# Nitric oxide associated 1 (NOA1) in Chlorocebus sabaeus [A0A0D9S0J8]

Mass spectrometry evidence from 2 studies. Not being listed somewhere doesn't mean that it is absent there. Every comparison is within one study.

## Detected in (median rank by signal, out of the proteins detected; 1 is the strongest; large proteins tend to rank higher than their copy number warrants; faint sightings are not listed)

• COS-7 cells; #2800 of 7900 (1 study)
• Vero E6 cells; #4000 of 6100 (1 study)
• Vero E6 cells (Chlorocebus sabaeus with Severe acute respiratory syndrome coronavirus 2); #4000 of 6100 (1 study)